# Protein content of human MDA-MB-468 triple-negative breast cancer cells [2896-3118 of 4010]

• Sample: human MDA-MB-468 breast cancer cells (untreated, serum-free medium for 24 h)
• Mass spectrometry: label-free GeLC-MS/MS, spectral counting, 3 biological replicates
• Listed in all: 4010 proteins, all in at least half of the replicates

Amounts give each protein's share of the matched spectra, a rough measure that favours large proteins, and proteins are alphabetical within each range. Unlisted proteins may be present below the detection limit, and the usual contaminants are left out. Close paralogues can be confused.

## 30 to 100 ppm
• AATF (Protein AATF) [Q9NY61]
• ABCB6 (ATP-binding cassette sub-family B member 6) [Q9NP58]
• ACP2 (Lysosomal acid phosphatase) [P11117]
• ACTR1B (Beta-centractin) [P42025]
• ACYP1 (Acylphosphatase-1) [P07311]
• ADGRG1 (Adhesion G-protein coupled receptor G1) [Q9Y653]
• ADRM1 (Proteasomal ubiquitin receptor ADRM1) [Q16186]
• ALPP/ALPG/ALPI (Alkaline phosphatase, placental type) [P05187]
• ANAPC1 (Anaphase-promoting complex subunit 1) [Q9H1A4]
• ARFGAP1 (ADP-ribosylation factor GTPase-activating protein 1) [Q8N6T3]
• ARFGAP3 (ADP-ribosylation factor GTPase-activating protein 3) [Q9NP61]
• ARHGEF7 (Rho guanine nucleotide exchange factor 7) [Q14155]
• ASCC2 (Activating signal cointegrator 1 complex subunit 2) [Q9H1I8]
• ATP12A (Potassium-transporting ATPase alpha chain 2) [P54707]
• ATP5ME (ATP synthase F(0) complex subunit e, mitochondrial) [P56385]
• ATP6AP1 (V-type proton ATPase subunit S1) [Q15904]
• ATP6AP2 (Renin receptor) [O75787]
• ATPAF1 (ATP synthase mitochondrial F1 complex assembly factor 1) [Q5TC12]
• ATRX (Transcriptional regulator ATRX) [P46100]
• BACC1 (BPTF-associated chromatin complex component 1) [Q8IXM2]
• BCL2L1 (Bcl-2-like protein 1) [Q07817]
• BRCC3 (Lys-63-specific deubiquitinase BRCC36) [P46736]
• BRD2 (Bromodomain-containing protein 2) [P25440]
• CASP1/CARD16 (Caspase-1) [P29466]
• CC2D1B (Coiled-coil and C2 domain-containing protein 1B) [Q5T0F9]
• CDK13 (Cyclin-dependent kinase 13) [Q14004]
• CENPF (Centromere protein F) [P49454]
• CENPV (Centromere protein V) [Q7Z7K6]
• CETN2/CETN1 (Centrin-2) [P41208]
• CFL2 (Cofilin-2) [Q9Y281]
• CIAO1 (Probable cytosolic iron-sulfur protein assembly protein CIAO1) [O76071]
• COMTD1 (Catechol O-methyltransferase domain-containing protein 1) [Q86VU5]
• CPD (Carboxypeptidase D) [O75976]
• CPSF3 (Cleavage and polyadenylation specificity factor subunit 3) [Q9UKF6]
• CTDP1 (RNA polymerase II subunit A C-terminal domain phosphatase) [Q9Y5B0]
• DBT (Lipoamide acyltransferase component of branched-chain alpha-keto acid dehydrogenase complex, mitochondrial) [P11182]
• DDX20 (Probable ATP-dependent RNA helicase DDX20) [Q9UHI6]
• DDX51 (ATP-dependent RNA helicase DDX51) [Q8N8A6]
• DDX56 (Probable ATP-dependent RNA helicase DDX56) [Q9NY93]
• DFFA (DNA fragmentation factor subunit alpha) [O00273]
• DHX38 (Pre-mRNA-splicing factor ATP-dependent RNA helicase PRP16) [Q92620]
• DIMT1 (Dimethyladenosine transferase) [Q9UNQ2]
• DNAJC5 (DnaJ homolog subfamily C member 5) [Q9H3Z4]
• DNAJC8 (DnaJ homolog subfamily C member 8) [O75937]
• DPP9 (Dipeptidyl peptidase 9) [Q86TI2]
• DYNLT1 (Dynein light chain Tctex-type 1) [P63172]
• EEFSEC (Selenocysteine-specific elongation factor) [P57772]
• ENDOD1 (Endonuclease domain-containing 1 protein) [O94919]
• EP300 (Histone acetyltransferase p300) [Q09472]
• EXOC6 (Exocyst complex component 6) [Q8TAG9]
• EXOSC7 (Exosome complex component RRP42) [Q15024]
• EXOSC8 (Exosome complex component RRP43) [Q96B26]
• EXOSC9 (Exosome complex component RRP45) [Q06265]
• FAM114A2 (Protein FAM114A2) [Q9NRY5]
• FAM98A (Protein FAM98A) [Q8NCA5]
• FBLL1 (RNA 2'-O-methyltransferase FBLL1) [A6NHQ2]
• FKBP9/FKBP9P1 (Peptidyl-prolyl cis-trans isomerase FKBP9) [O95302]
• FNBP4 (Formin-binding protein 4) [Q8N3X1]
• FRG1 (Protein FRG1) [Q14331]
• FTH1 (Ferritin heavy chain) [P02794]
• GABPA (GA-binding protein alpha chain) [Q06546]
• GAK (Cyclin-G-associated kinase) [O14976]
• GBA1 (Lysosomal acid glucosylceramidase) [P04062]
• GCAT (2-amino-3-ketobutyrate coenzyme A ligase, mitochondrial) [O75600]
• GCC1 (GRIP and coiled-coil domain-containing protein 1) [Q96CN9]
• GCSH (Glycine cleavage system H protein, mitochondrial) [P23434]
• GFER (FAD-linked sulfhydryl oxidase ALR) [P55789]
• GGA1 (ADP-ribosylation factor-binding protein GGA1) [Q9UJY5]
• GGCX (Vitamin K-dependent gamma-carboxylase) [P38435]
• GHITM (Growth hormone-inducible transmembrane protein) [Q9H3K2]
• GINS3 (DNA replication complex GINS protein PSF3) [Q9BRX5]
• GLRX5 (Glutaredoxin-related protein 5, mitochondrial) [Q86SX6]
• GOLPH3 (Golgi phosphoprotein 3) [Q9H4A6]
• GOLT1B (Vesicle transport protein GOT1B) [Q9Y3E0]
• GPX8 (Probable glutathione peroxidase 8) [Q8TED1]
• GRPEL2 (GrpE protein homolog 2, mitochondrial) [Q8TAA5]
• GTF3C2 (General transcription factor 3C polypeptide 2) [Q8WUA4]
• H1-3/H1-6 (Histone H1.3) [P16402]
• HAGH (Hydroxyacylglutathione hydrolase, mitochondrial) [Q16775]
• HAX1 (HCLS1-associated protein X-1) [O00165]
• HDHD5 (Haloacid dehalogenase-like hydrolase domain-containing 5) [Q9BXW7]
• HEXA (Beta-hexosaminidase subunit alpha) [P06865]
• HLA-B (HLA class I histocompatibility antigen, B alpha chain) [P01889]
• HLA-H/HLA-G/HLA-F/… (Putative HLA class I histocompatibility antigen, alpha chain H) [P01893]
• HSD17B7 (3-keto-steroid reductase/17-beta-hydroxysteroid dehydrogenase 7) [P56937]
• HSPA13 (Heat shock 70 kDa protein 13) [P48723]
• HTRA2/HTRA3 (Serine protease HTRA2, mitochondrial) [O43464]
• IGSF3 (Immunoglobulin superfamily member 3) [O75054]
• IKBKG (NF-kappa-B essential modulator) [Q9Y6K9]
• IQGAP3 (Ras GTPase-activating-like protein IQGAP3) [Q86VI3]
• KANK2 (KN motif and ankyrin repeat domain-containing protein 2) [Q63ZY3]
• KIF23 (Kinesin-like protein KIF23) [Q02241]
• LAMA5 (Laminin subunit alpha-5) [O15230]
• LAMP2 (Lysosome-associated membrane glycoprotein 2) [P13473]
• LRRC1 (Leucine-rich repeat-containing protein 1) [Q9BTT6]
• LZTFL1 (Leucine zipper transcription factor-like protein 1) [Q9NQ48]
• MACROH2A2 (Core histone macro-H2A.2) [Q9P0M6]
• MAEA (E3 ubiquitin-protein transferase MAEA) [Q7L5Y9]
• MAN2A1 (Alpha-mannosidase 2) [Q16706]
• MAPK3 (Mitogen-activated protein kinase 3) [P27361]
• MB (Myoglobin) [P02144]
• MEAF6 (Chromatin modification-related protein MEAF6) [Q9HAF1]
• MED12/MED12L (Mediator of RNA polymerase II transcription subunit 12) [Q93074]
• MED23 (Mediator of RNA polymerase II transcription subunit 23) [Q9ULK4]
• MIA3 (Transport and Golgi organization protein 1 homolog) [Q5JRA6]
• MICAL3 ([F-actin]-monooxygenase MICAL3) [Q7RTP6]
• MICALL2 (MICAL-like protein 2) [Q8IY33]
• MLKL (Mixed lineage kinase domain-like protein) [Q8NB16]
• MMTAG2 (Multiple myeloma tumor-associated protein 2) [Q9BU76]
• MRPL3 (Large ribosomal subunit protein uL3m) [P09001]
• MRPL44 (Large ribosomal subunit protein mL44) [Q9H9J2]
• MRPS30 (Large ribosomal subunit protein mL65) [Q9NP92]
• MTMR12 (Myotubularin-related protein 12) [Q9C0I1]
• NCBP2 (Nuclear cap-binding protein subunit 2) [P52298]
• NCDN (Neurochondrin) [Q9UBB6]
• NDC80 (Kinetochore protein NDC80 homolog) [O14777]
• NDUFA4 (Cytochrome c oxidase subunit NDUFA4) [O00483]
• NDUFA7 (NADH dehydrogenase [ubiquinone] 1 alpha subcomplex subunit 7) [O95182]
• NDUFS4 (NADH dehydrogenase [ubiquinone] iron-sulfur protein 4, mitochondrial) [O43181]
• NF1 (Neurofibromin) [P21359]
• NFIX (Nuclear factor 1 X-type) [Q14938]
• NGDN (Neuroguidin) [Q8NEJ9]
• NHLRC2 (NHL repeat-containing protein 2) [Q8NBF2]
• NIPSNAP3A/NIPSNAP3B (Protein NipSnap homolog 3A) [Q9UFN0]
• NRBP1 (Nuclear receptor-binding protein) [Q9UHY1]
• NSA2 (Ribosome biogenesis protein NSA2 homolog) [O95478]
• NUBP1/ADGB (Cytosolic Fe-S cluster assembly factor NUBP1) [P53384]
• NUDT1 (Oxidized purine nucleoside triphosphate hydrolase) [P36639]
• NUDT19 (Acyl-coenzyme A diphosphatase NUDT19) [A8MXV4]
• OCRL (Inositol polyphosphate 5-phosphatase OCRL) [Q01968]
• P4HA1 (Prolyl 4-hydroxylase subunit alpha-1) [P13674]
• PAK1IP1 (p21-activated protein kinase-interacting protein 1) [Q9NWT1]
• PARG (Poly(ADP-ribose) glycohydrolase) [Q86W56]
• PARP14 (Protein mono-ADP-ribosyltransferase PARP14) [Q460N5]
• PBK (Lymphokine-activated killer T-cell-originated protein kinase) [Q96KB5]
• PCBD1 (Pterin-4-alpha-carbinolamine dehydratase) [P61457]
• PCCA (Propionyl-CoA carboxylase alpha chain, mitochondrial) [P05165]
• PCNT (Pericentrin) [O95613]
• PDLIM2 (PDZ and LIM domain protein 2) [Q96JY6]
• PLEKHF1 (Pleckstrin homology domain-containing family F member 1) [Q96S99]
• PML (Protein PML) [P29590]
• PODXL (Podocalyxin) [O00592]
• POLR2H (DNA-directed RNA polymerases I, II, and III subunit RPABC3) [P52434]
• PON2 (Serum paraoxonase/arylesterase 2) [Q15165]
• POU2F1/POU2F3/POU2F2 (POU domain, class 2, transcription factor 1) [P14859]
• PPID (Peptidyl-prolyl cis-trans isomerase D) [Q08752]
• PPP1CC (Serine/threonine-protein phosphatase PP1-gamma catalytic subunit) [P36873]
• PPP6R2 (Serine/threonine-protein phosphatase 6 regulatory subunit 2) [O75170]
• PRIM1 (DNA primase small subunit) [P49642]
• PRIM2 (DNA primase large subunit) [P49643]
• PRPSAP2 (Phosphoribosyl pyrophosphate synthase-associated protein 2) [O60256]
• PUS1 (Pseudouridylate synthase 1 homolog) [Q9Y606]
• PWP1 (Periodic tryptophan protein 1 homolog) [Q13610]
• QRICH1 (Transcriptional regulator QRICH1) [Q2TAL8]
• QRSL1 (Glutamyl-tRNA(Gln) amidotransferase subunit A, mitochondrial) [Q9H0R6]
• RAB13 (Ras-related protein Rab-13) [P51153]
• RABAC1 (Prenylated Rab acceptor protein 1) [Q9UI14]
• RABEP1 (Rab GTPase-binding effector protein 1) [Q15276]
• RABEP2 (Rab GTPase-binding effector protein 2) [Q9H5N1]
• RABGGTA (Geranylgeranyl transferase type-2 subunit alpha) [Q92696]
• RAP2C (Ras-related protein Rap-2c) [Q9Y3L5]
• RBMS1/RBMS3 (RNA-binding motif, single-stranded-interacting protein 1) [P29558]
• RRAS2 (Ras-related protein R-Ras2) [P62070]
• RREB1 (Ras-responsive element-binding protein 1) [Q92766]
• SCAMP1 (Secretory carrier-associated membrane protein 1) [O15126]
• SCAMP2 (Secretory carrier-associated membrane protein 2) [O15127]
• SEC11A (Signal peptidase complex catalytic subunit SEC11A) [P67812]
• SEC14L2/SEC14L3 (SEC14-like protein 2) [O76054]
• SEC61B (Protein transport protein Sec61 subunit beta) [P60468]
• SIPA1L3 (Signal-induced proliferation-associated 1-like protein 3) [O60292]
• SLC16A1 (Monocarboxylate transporter 1) [P53985]
• SLC20A2 (Sodium-dependent phosphate transporter 2) [Q08357]
• SLC39A11 (Zinc transporter ZIP11) [Q8N1S5]
• SMARCAD1 (SWI/SNF-related matrix-associated actin-dependent regulator of chromatin subfamily A containing DEAD/H box 1) [Q9H4L7]
• SMG1 (Serine/threonine-protein kinase SMG1) [Q96Q15]
• SNIP1 (Smad nuclear-interacting protein 1) [Q8TAD8]
• SPC25 (Kinetochore protein Spc25) [Q9HBM1]
• SPECC1L (Cytospin-A) [Q69YQ0]
• SPIN1/SPIN3 (Spindlin-1) [Q9Y657]
• SREK1 (Splicing regulatory glutamine/lysine-rich protein 1) [Q8WXA9]
• SRSF4 (Serine/arginine-rich splicing factor 4) [Q08170]
• STAG1 (Cohesin subunit SA-1) [Q8WVM7]
• STRBP (Spermatid perinuclear RNA-binding protein) [Q96SI9]
• STX5 (Syntaxin-5) [Q13190]
• SWAP70 (Switch-associated protein 70) [Q9UH65]
• SYAP1 (Synapse-associated protein 1) [Q96A49]
• SZRD1 (SUZ RNA-binding domain-containing) [Q7Z422]
• TACC1 (Transforming acidic coiled-coil-containing protein 1) [O75410]
• TAOK1 (Serine/threonine-protein kinase TAO1) [Q7L7X3]
• TBPL1 (TATA box-binding protein-like 1) [P62380]
• TEX264 (Testis-expressed protein 264) [Q9Y6I9]
• THOC5 (THO complex subunit 5) [Q13769]
• TIA1 (Cytotoxic granule associated RNA binding protein TIA1) [P31483]
• TJP3 (Tight junction protein ZO-3) [O95049]
• TLE3 (Transducin-like enhancer protein 3) [Q04726]
• TM9SF3 (Transmembrane 9 superfamily member 3) [Q9HD45]
• TMED1 (Transmembrane emp24 domain-containing protein 1) [Q13445]
• TOX4/TOX3/TOX2/… (TOX high mobility group box family member 4) [O94842]
• TPRKB (EKC/KEOPS complex subunit TPRKB) [Q9Y3C4]
• TRIM26 (Tripartite motif-containing protein 26) [Q12899]
• TRMT112 (Multifunctional methyltransferase subunit TRM112-like protein) [Q9UI30]
• TRMT2A (tRNA (uracil-5-)-methyltransferase homolog A) [Q8IZ69]
• TTC27 (Tetratricopeptide repeat protein 27) [Q6P3X3]
• TTN (Titin) [Q8WZ42]
• UAP1 (UDP-N-acetylhexosamine pyrophosphorylase) [Q16222]
• UBASH3B (Ubiquitin-associated and SH3 domain-containing protein B) [Q8TF42]
• UBQLN2 (Ubiquilin-2) [Q9UHD9]
• UBXN7 (UBX domain-containing protein 7) [O94888]
• USP4 (Ubiquitin carboxyl-terminal hydrolase 4) [Q13107]
• UTP4 (U3 small nucleolar RNA-associated protein 4 homolog) [Q969X6]
• VPS26B (Vacuolar protein sorting-associated protein 26B) [Q4G0F5]
• VPS45 (Vacuolar protein sorting-associated protein 45) [Q9NRW7]
• VPS50 (Syndetin) [Q96JG6]
• VPS53 (Vacuolar protein sorting-associated protein 53 homolog) [Q5VIR6]
• WASHC5 (WASH complex subunit 5) [Q12768]
• WDHD1 (WD repeat and HMG-box DNA-binding protein 1) [O75717]
• WDR11 (WD repeat-containing protein 11) [Q9BZH6]
• WDR18 (WD repeat-containing protein 18) [Q9BV38]
• WDR26 (WD repeat-containing protein 26) [Q9H7D7]
• WDR44 (WD repeat-containing protein 44) [Q5JSH3]
• ZFP91 (E3 ubiquitin-protein ligase ZFP91) [Q96JP5]
• ZMYM4 (Zinc finger MYM-type protein 4) [Q5VZL5]
• ZNF217 (Zinc finger protein 217) [O75362]